## Trichomonas vaginalis Rab5, putative (TVAG_329350)

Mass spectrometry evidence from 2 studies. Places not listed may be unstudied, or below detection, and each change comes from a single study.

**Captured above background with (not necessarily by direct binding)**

- HA-Mmm1b pull-down vs wild-type control pull-down, in anti-HA pull-downs from Trichomonas vaginalis T1 cells: 4.4× (n=3)
- Tom36 pull-down vs wild-type control, crosslinked, in anti-HA pull-downs from hydrogenosomes of Trichomonas vaginalis cultured cells: 4.4× (n=4)
- Sam50-HA pull-down vs wild-type control, crosslinked, in anti-HA pull-downs from hydrogenosomes of Trichomonas vaginalis cultured cells: 2.8× (n=4)